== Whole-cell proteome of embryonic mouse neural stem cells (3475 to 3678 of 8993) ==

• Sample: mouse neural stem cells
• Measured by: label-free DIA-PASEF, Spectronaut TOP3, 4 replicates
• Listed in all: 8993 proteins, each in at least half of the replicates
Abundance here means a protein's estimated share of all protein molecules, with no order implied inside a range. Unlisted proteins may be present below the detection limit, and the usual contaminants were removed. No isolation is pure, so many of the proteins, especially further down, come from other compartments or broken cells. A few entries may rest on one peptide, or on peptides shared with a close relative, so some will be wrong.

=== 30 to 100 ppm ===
• Agap1, Arf-GAP with GTPase, ANK repeat and PH domain-containing protein 1 [Q8BXK8]  annotated in: cytoplasm
• Agap3, Arf-GAP with GTPase, ANK repeat and PH domain-containing protein 3 [Q8VHH5]  annotated in: cytoplasm
• Agfg2, Arf-GAP domain and FG repeat-containing protein 2 [Q80WC7]
• Alg8, Dolichyl pyrophosphate Glc1Man9GlcNAc2 alpha-1,3-glucosyltransferase [Q6P8H8]  annotated in: endoplasmic reticulum
• Amph, Amphiphysin [Q7TQF7]  annotated in: cytoplasmic vesicle and secretory vesicle
• Anapc15, Anaphase-promoting complex subunit 15 [P60007]
• Ankrd28, Serine/threonine-protein phosphatase 6 regulatory ankyrin repeat subunit A [Q505D1]  annotated in: nucleus and nucleoplasm
• Anln, Anillin [Q8K298]  annotated in: nucleus and cytoplasm
• Anxa3, Annexin A3 [O35639]
• Arhgap17, Rho GTPase-activating protein 17 [Q3UIA2]  annotated in: membrane and cytoplasm
• Arl8a, ADP-ribosylation factor-like protein 8A [Q8VEH3]  annotated in: late endosome membrane and lysosome
• Arln, Sarcoplasmic/endoplasmic reticulum calcium ATPase regulator ARLN [Q99M08]  annotated in: endoplasmic reticulum
• Arv1, Protein ARV1 [Q9D0U9]  annotated in: endoplasmic reticulum
• Atg5, Autophagy protein 5 [Q99J83]  annotated in: cytoplasm and preautophagosomal structure membrane
• Atl3, Atlastin-3 [Q91YH5]  annotated in: endoplasmic reticulum
• Atp5pf, ATP synthase peripheral stalk subunit F6, mitochondrial [P97450]  annotated in: mitochondrion
• Aurka, Aurora kinase A [P97477]  annotated in: cytoplasm and cytoskeleton
• Banf1, Barrier-to-autointegration factor [O54962]  annotated in: nucleus and chromosome
• Bcas3, BCAS3 microtubule associated cell migration factor [Q8CCN5]  annotated in: nucleus and cytoplasm
• Bcr, Breakpoint cluster region protein [Q6PAJ1]  annotated in: postsynaptic density and cell projection
• Bin1, Myc box-dependent-interacting protein 1 [O08539]  annotated in: nucleus and cytoplasm
• Birc2, Baculoviral IAP repeat-containing protein 2 [Q62210]  annotated in: cytoplasm and nucleus
• Bloc1s2, Biogenesis of lysosome-related organelles complex 1 subunit 2 [Q9CWG9]  annotated in: cytoplasm and cytoskeleton
• Brap, BRCA1-associated protein [Q99MP8]  annotated in: cytoplasm
• Brix1, Ribosome biogenesis protein BRX1 homolog [Q9DCA5]  annotated in: nucleus and nucleolus
• Caap1, Caspase activity and apoptosis inhibitor 1 [Q8VDY9]
• Calb2, Calretinin [Q08331]  annotated in: synapse and cell projection
• Cap2, Adenylyl cyclase-associated protein 2 [Q9CYT6]  annotated in: cell membrane
• Casc3, Protein CASC3 [Q8K3W3]  annotated in: cytoplasm and perinuclear region
• Ccdc177, Coiled-coil domain-containing protein 177 [Q3UHB8]
• Ccnb1, G2/mitotic-specific cyclin-B1 [P24860]  annotated in: cytoplasm and nucleus
• Ccnd1, G1/S-specific cyclin-D1 [P25322]  annotated in: nucleus and cytoplasm
• Ccs, Copper chaperone for superoxide dismutase [Q9WU84]  annotated in: cytoplasm
• Cd9, CD9 antigen [P40240]  annotated in: cell membrane and membrane
• Cdc40, Pre-mRNA-processing factor 17 [Q9DC48]  annotated in: nucleus
• Cdkn1c, Cyclin-dependent kinase inhibitor 1C [P49919]  annotated in: nucleus
• Cds2, Phosphatidate cytidylyltransferase 2 [Q99L43]  annotated in: endoplasmic reticulum
• Cenph, Centromere protein H [Q9QYM8]  annotated in: nucleus and chromosome
• Cers2, Ceramide synthase 2 [Q924Z4]  annotated in: endoplasmic reticulum
• Chchd6, MICOS complex subunit Mic25 [Q91VN4]  annotated in: mitochondrion
• Chd1l, Chromodomain-helicase-DNA-binding protein 1-like [Q9CXF7]  annotated in: nucleus and chromosome
• Chd9, Chromodomain-helicase-DNA-binding protein 9 [Q8BYH8]  annotated in: cytoplasm and nucleus
• Chmp3, Charged multivesicular body protein 3 [Q9CQ10]  annotated in: cytoplasm and cytosol
• Ckap2, Cytoskeleton-associated protein 2 [Q3V1H1]  annotated in: cytoplasm and cytoskeleton
• Clcc1, Chloride channel CLIC-like protein 1 [Q99LI2]  annotated in: endoplasmic reticulum
• Cntrl, Centriolin [A2AL36]  annotated in: cytoplasm and cytoskeleton
• Cpt2, Carnitine O-palmitoyltransferase 2, mitochondrial [P52825]  annotated in: mitochondrion
• Crebbp, Histone lysine acetyltransferase CREBBP [P45481]  annotated in: cytoplasm and nucleus
• Dag1, Dystroglycan 1 [Q62165]  annotated in: secreted and extracellular space
• Dcaf5, DDB1- and CUL4-associated factor 5 [Q80T85]
• Dclk2, Serine/threonine-protein kinase DCLK2 [Q6PGN3]  annotated in: cytoplasm and cytoskeleton
• Ddrgk1, DDRGK domain-containing protein 1 [Q80WW9]  annotated in: endoplasmic reticulum
• Ddx52, Probable ATP-dependent RNA helicase DDX52 [Q8K301]  annotated in: nucleus and nucleolus
• Dhrs13, Dehydrogenase/reductase SDR family member 13 [Q5SS80]  annotated in: secreted
• Dna2, DNA replication ATP-dependent helicase/nuclease DNA2 [Q6ZQJ5]  annotated in: nucleus and mitochondrion
• Dnmt3a, DNA (cytosine-5)-methyltransferase 3A [O88508]  annotated in: nucleus and chromosome
• Dpf2, Zinc finger protein ubi-d4 [Q61103]  annotated in: nucleus and cytoplasm
• Dpy19l1, Protein C-mannosyl-transferase DPY19L1 [A6X919]  annotated in: endoplasmic reticulum
• Dus3l, tRNA-dihydrouridine(47) synthase [NAD(P)(+)]-like [Q91XI1]
• Dzip3, E3 ubiquitin-protein ligase DZIP3 [Q7TPV2]  annotated in: cytoplasm
• Ect2, Protein ECT2 [Q07139]  annotated in: nucleus and cytoplasm
• Emc10, ER membrane protein complex subunit 10 [Q3TAS6]  annotated in: secreted and endoplasmic reticulum
• Epn1, Epsin-1 [Q80VP1]  annotated in: cytoplasm and cell membrane
• Erlin1, Erlin-1 [Q91X78]  annotated in: endoplasmic reticulum
• Fam3c, Protein FAM3C [Q91VU0]  annotated in: secreted and cytoplasmic vesicle
• Fam76b, Protein FAM76B [Q80XP8]  annotated in: nucleus
• Fxn, Frataxin, mitochondrial [O35943]  annotated in: mitochondrion and cytoplasm
• Fxyd6, FXYD domain-containing ion transport regulator 6 [Q9D164]  annotated in: cell membrane
• Gabarap, Gamma-aminobutyric acid receptor-associated protein [Q9DCD6]  annotated in: cytoplasmic vesicle and autophagosome membrane
• Gcc2, GRIP and coiled-coil domain-containing protein 2 [Q8CHG3]  annotated in: cytoplasm and Golgi
• Gcdh, Glutaryl-CoA dehydrogenase, mitochondrial [Q60759]  annotated in: mitochondrion
• Gfm2, Ribosome-releasing factor 2, mitochondrial [Q8R2Q4]  annotated in: mitochondrion
• Glcci1, Glucocorticoid-induced transcript 1 protein [Q8K3I9]
• Golga5, Golgin subfamily A member 5 [Q9QYE6]  annotated in: Golgi
• Golim4, Golgi integral membrane protein 4 [Q8BXA1]  annotated in: Golgi and endosome membrane
• Gpatch11, G patch domain-containing protein 11 [Q3UFS4]  annotated in: chromosome and centromere
• Gpx7, Glutathione peroxidase 7 [Q99LJ6]  annotated in: secreted
• Gpx8, Probable glutathione peroxidase 8 [Q9D7B7]  annotated in: membrane
• Grk6, G protein-coupled receptor kinase 6 [O70293]  annotated in: membrane
• Hacd2, Very-long-chain (3R)-3-hydroxyacyl-CoA dehydratase 2 [Q9D3B1]  annotated in: endoplasmic reticulum
• Haus7, HAUS augmin-like complex subunit 7 [Q8BKT8]  annotated in: cytoplasm and cytoskeleton
• Hddc2, 5'-deoxynucleotidase HDDC2 [Q3SXD3]
• Hmmr, Hyaluronan mediated motility receptor [Q00547]  annotated in: cell surface and cytoplasm
• Homer1, Homer protein homolog 1 [Q9Z2Y3]  annotated in: cytoplasm and postsynaptic density
• Hspa2, Heat shock-related 70 kDa protein 2 [P17156]  annotated in: cytoplasm and cytoskeleton
• Ibtk, Inhibitor of Bruton tyrosine kinase [Q6ZPR6]  annotated in: cytoplasm and membrane
• Igfbp5, Insulin-like growth factor-binding protein 5 [Q07079]  annotated in: secreted and cytoplasm
• Ints8, Integrator complex subunit 8 [Q80V86]  annotated in: nucleus and chromosome
• Itgav, Integrin alpha-V [P43406]  annotated in: cell membrane and cell junction
• Itm2b, Integral membrane protein 2B [O89051]  annotated in: Golgi and cell membrane
• Jmjd1c, Probable JmjC domain-containing histone demethylation protein 2C [Q69ZK6]  annotated in: nucleus
• Krr1, KRR1 small subunit processome component homolog [Q8BGA5]  annotated in: nucleus and nucleolus
• Krt8, Keratin, type II cytoskeletal 8 [P11679]  annotated in: cytoplasm and nucleus
• Ldlr, Low-density lipoprotein receptor [P35951]  annotated in: cell membrane and membrane
• Lmf1, Lipase maturation factor 1 [Q3U3R4]  annotated in: endoplasmic reticulum
• Lmf2, Lipase maturation factor 2 [Q8C3X8]  annotated in: endoplasmic reticulum
• Ltn1, E3 ubiquitin-protein ligase listerin [Q6A009]  annotated in: cytoplasm and cytosol
• Marchf5, E3 ubiquitin-protein ligase MARCHF5 [Q3KNM2]  annotated in: mitochondrion and endoplasmic reticulum
• Meaf6, Chromatin modification-related protein MEAF6 [Q2VPQ9]  annotated in: nucleus and nucleolus
• Mecr, Enoyl-[acyl-carrier-protein] reductase, mitochondrial [Q9DCS3]  annotated in: mitochondrion
• Med11, Mediator of RNA polymerase II transcription subunit 11 [Q9D8C6]  annotated in: nucleus
• Med19, Mediator of RNA polymerase II transcription subunit 19 [Q8C1S0]  annotated in: nucleus
• Mgst3, Glutathione S-transferase 3, mitochondrial [Q9CPU4]  annotated in: mitochondrion
• Mib1, E3 ubiquitin-protein ligase MIB1 [Q80SY4]  annotated in: cytoplasm and cytoskeleton
• Mier1, Mesoderm induction early response protein 1 [Q5UAK0]  annotated in: nucleus
• Mns1, Meiosis-specific nuclear structural protein 1 [Q61884]  annotated in: nucleus and cytoplasm
• Mrfap1, MORF4 family-associated protein 1 [Q9CQL7]  annotated in: nucleus and cytoplasm
• Mrpl1, Large ribosomal subunit protein uL1m [Q99N96]  annotated in: mitochondrion
• Mrps11, Small ribosomal subunit protein uS11m [Q9DCA2]  annotated in: mitochondrion
• Mrps18a, Large ribosomal subunit protein mL66 [Q99N85]  annotated in: mitochondrion
• Mrps24, Small ribosomal subunit protein uS3m [Q9CQV5]  annotated in: mitochondrion
• Mrps26, Small ribosomal subunit protein mS26 [Q80ZS3]  annotated in: mitochondrion
• Mrps28, Small ribosomal subunit protein bS1m [Q9CY16]  annotated in: mitochondrion
• Mrps31, Small ribosomal subunit protein mS31 [Q61733]  annotated in: mitochondrion
• Mrtfb, Myocardin-related transcription factor B [P59759]  annotated in: nucleus
• Mycbp, c-Myc-binding protein [Q9EQS3]  annotated in: cytoplasm and nucleus
• Ncln, BOS complex subunit NCLN [Q8VCM8]  annotated in: endoplasmic reticulum
• Nol4l, Nucleolar protein 4-like [Q6DIB4]
• Nrcam, Neuronal cell adhesion molecule [Q810U4]  annotated in: cell membrane and cell projection
• Numbl, Numb-like protein [O08919]  annotated in: cytoplasm
• Otulin, Ubiquitin thioesterase otulin [Q3UCV8]  annotated in: cytoplasm
• Pacs2, Phosphofurin acidic cluster sorting protein 2 [Q3V3Q7]  annotated in: endoplasmic reticulum and mitochondrion
• Pdhx, Pyruvate dehydrogenase protein X component, mitochondrial [Q8BKZ9]  annotated in: mitochondrion
• Pdpk1, 3-phosphoinositide-dependent protein kinase 1 [Q9Z2A0]  annotated in: cytoplasm and nucleus
• Pias2, E3 SUMO-protein ligase PIAS2 [Q8C5D8]  annotated in: nucleus and pml body
• Pigs, GPI-anchor transamidase component PIGS [Q6PD26]  annotated in: endoplasmic reticulum
• Pigu, GPI-anchor transamidase component PIGU [Q8K358]  annotated in: endoplasmic reticulum
• Plekhf1, Pleckstrin homology domain-containing family F member 1 [Q3TB82]  annotated in: nucleus and cytoplasm
• Polr2j, DNA-directed RNA polymerase II subunit RPB11 [O08740]  annotated in: nucleus
• Ppp1r13l, RelA-associated inhibitor [Q5I1X5]  annotated in: cytoplasm and nucleus
• Ppp1r21, Protein phosphatase 1 regulatory subunit 21 [Q3TDD9]  annotated in: early endosome
• Prcp, Lysosomal Pro-X carboxypeptidase [Q7TMR0]  annotated in: lysosome
• Prkci, Protein kinase C iota type [Q62074]  annotated in: cytoplasm and membrane
• Prkd3, Serine/threonine-protein kinase D3 [Q8K1Y2]  annotated in: cytoplasm and membrane
• Prr14, Proline-rich protein 14 [Q7TPN9]  annotated in: chromosome and nucleus
• Ptbp3, Polypyrimidine tract-binding protein 3 [Q8BHD7]
• Pycr1, Pyrroline-5-carboxylate reductase 1, mitochondrial [Q922W5]  annotated in: mitochondrion
• Q922M7, Ashwin  annotated in: nucleus
• Rab31, Ras-related protein Rab-31 [Q921E2]  annotated in: early endosome and Golgi
• Rab3a, Ras-related protein Rab-3A [P63011]  annotated in: cytoplasm and cytosol
• Rab3gap2, Rab3 GTPase-activating protein non-catalytic subunit [Q8BMG7]  annotated in: cytoplasm and endoplasmic reticulum
• Rbm33, RNA-binding protein 33 [Q9CXK9]  annotated in: nucleus and cytoplasm
• Rcbtb1, RCC1 and BTB domain-containing protein 1 [Q6NXM2]  annotated in: nucleus
• Rhbdd1, Rhomboid-related protein 4 [Q8BHC7]  annotated in: endoplasmic reticulum and mitochondrion
• Rimoc1, RAB7A-interacting MON1-CCZ1 complex subunit 1 [Q8BR90]  annotated in: cytoplasm and cytosol
• Rmdn3, Regulator of microtubule dynamics protein 3 [Q3UJU9]  annotated in: mitochondrion and cytoplasm
• Rpp38, Ribonuclease P protein subunit p38 [Q80UU2]  annotated in: nucleus and nucleolus
• Rufy1, RUN and FYVE domain-containing protein 1 [Q8BIJ7]  annotated in: early endosome membrane
• Scamp3, Secretory carrier-associated membrane protein 3 [O35609]  annotated in: membrane
• Selenot, Thioredoxin reductase-like selenoprotein T [P62342]  annotated in: endoplasmic reticulum
• Septin10, Septin-10 [Q8C650]  annotated in: cytoplasm and cytoskeleton
• Serpinb6, Serpin B6 [Q60854]  annotated in: cytoplasm
• Sike1, Suppressor of IKBKE 1 [Q9CPR7]  annotated in: cytoplasm
• Ska3, SKA complex subunit 3 [Q8C263]  annotated in: cytoplasm and cytoskeleton
• Slc39a6, Zinc transporter ZIP6 [Q8C145]  annotated in: cell membrane and cell projection
• Slc44a2, Choline transporter-like protein 2 [Q8BY89]  annotated in: cell membrane and mitochondrion
• Smad1, Mothers against decapentaplegic homolog 1 [P70340]  annotated in: cytoplasm and nucleus
• Smarcd1, SWI/SNF-related matrix-associated actin-dependent regulator of chromatin subfamily D member 1 [Q61466]  annotated in: nucleus
• Smc5, Structural maintenance of chromosomes protein 5 [Q8CG46]  annotated in: nucleus and chromosome
• Spen, Msx2-interacting protein [Q62504]  annotated in: nucleus
• Stag2, Cohesin subunit SA-2 [O35638]  annotated in: nucleus and chromosome
• Stk4, Serine/threonine-protein kinase 4 [Q9JI11]  annotated in: cytoplasm and nucleus
• Sugp2, SURP and G-patch domain-containing protein 2 [Q8CH09]  annotated in: nucleus
• Supt6h, Transcription elongation factor SPT6 [Q62383]  annotated in: nucleus
• Syp, Synaptophysin [Q62277]  annotated in: cytoplasmic vesicle and secretory vesicle
• Taf12, Transcription initiation factor TFIID subunit 12 [Q8VE65]  annotated in: nucleus
• Tbp, TATA-box-binding protein [P29037]  annotated in: nucleus
• Telo2, Telomere length regulation protein TEL2 homolog [Q9DC40]  annotated in: cytoplasm and membrane
• Tenm4, Teneurin-4 [Q3UHK6]  annotated in: cell membrane and cell projection
• Terf2ip, Telomeric repeat-binding factor 2-interacting protein 1 [Q91VL8]  annotated in: nucleus and cytoplasm
• Tex30, Testis-expressed protein 30 [Q3TUU5]
• Tigar, Fructose-2,6-bisphosphatase TIGAR [Q8BZA9]  annotated in: cytoplasm and nucleus
• Tmem186, Transmembrane protein 186 [Q9CR76]  annotated in: mitochondrion
• Tmem87a, Transmembrane protein 87A [Q8BXN9]  annotated in: cell membrane and Golgi
• Tmtc3, Protein O-mannosyl-transferase TMTC3 [Q8BRH0]  annotated in: membrane and endoplasmic reticulum
• Tom1, Target of Myb1 membrane trafficking protein [O88746]  annotated in: cytoplasm and endosome membrane
• Tom1l2, TOM1-like protein 2 [Q5SRX1]
• Tor1aip2, Torsin-1A-interacting protein 2 [Q8BYU6]  annotated in: endoplasmic reticulum and nucleus
• Traf2, TNF receptor-associated factor 2 [P39429]  annotated in: cytoplasm
• Tram1, Translocating chain-associated membrane protein 1 [Q91V04]  annotated in: endoplasmic reticulum
• Trmt61a, tRNA (adenine(58)-N(1))-methyltransferase catalytic subunit TRMT61A [Q80XC2]  annotated in: nucleus
• Tspan18, Tetraspanin-18 [Q80WR1]  annotated in: membrane
• Tubgcp4, Gamma-tubulin complex component 4 [Q9D4F8]  annotated in: cytoplasm and cytoskeleton
• Tusc3, Dolichyl-diphosphooligosaccharide--protein glycosyltransferase subunit TUSC3 [Q8BTV1]  annotated in: endoplasmic reticulum
• Ubap1, Ubiquitin-associated protein 1 [Q8BH48]  annotated in: cytoplasm and cytosol
• Ufl1, E3 UFM1-protein ligase 1 [Q8CCJ3]  annotated in: endoplasmic reticulum and cytoplasm
• Ufsp2, Ufm1-specific protease 2 [Q99K23]  annotated in: endoplasmic reticulum and cytoplasm
• Unk, RING finger protein unkempt homolog [Q8BL48]  annotated in: cytoplasm
• Usp1, Ubiquitin carboxyl-terminal hydrolase 1 [Q8BJQ2]  annotated in: nucleus
• Usp28, Ubiquitin carboxyl-terminal hydrolase 28 [Q5I043]  annotated in: nucleus and nucleoplasm
• Usp8, Ubiquitin carboxyl-terminal hydrolase 8 [Q80U87]  annotated in: cytoplasm and nucleus
• Virma, Protein virilizer homolog [A2AIV2]  annotated in: nucleus and nucleoplasm
• Vps16, Vacuolar protein sorting-associated protein 16 homolog [Q920Q4]  annotated in: late endosome membrane and lysosome
• Vps26c, Vacuolar protein sorting-associated protein 26C [O35075]  annotated in: endosome
• Vps39, Vam6/Vps39-like protein [Q8R5L3]  annotated in: cytoplasm and lysosome
• Wdfy3, WD repeat and FYVE domain-containing protein 3 [Q6VNB8]  annotated in: nucleus and cytoplasm
• Wdr43, WD repeat-containing protein 43 [Q6ZQL4]  annotated in: nucleus and nucleolus
• Wdr55, WD repeat-containing protein 55 [Q9CX97]  annotated in: nucleus and nucleolus
• Wipf2, WAS/WASL-interacting protein family member 2 [Q6PEV3]  annotated in: cytoplasm and cytoskeleton
• Wwox, WW domain-containing oxidoreductase [Q91WL8]  annotated in: cytoplasm and nucleus
• Yars2, Tyrosine--tRNA ligase, mitochondrial [Q8BYL4]  annotated in: mitochondrion
• Yrdc, Threonylcarbamoyl-AMP synthase [Q3U5F4]  annotated in: cytoplasm and mitochondrion
• Zeb1, Zinc finger E-box-binding homeobox 1 [Q64318]  annotated in: nucleus
• Znf148, Zinc finger protein 148 [Q61624]  annotated in: nucleus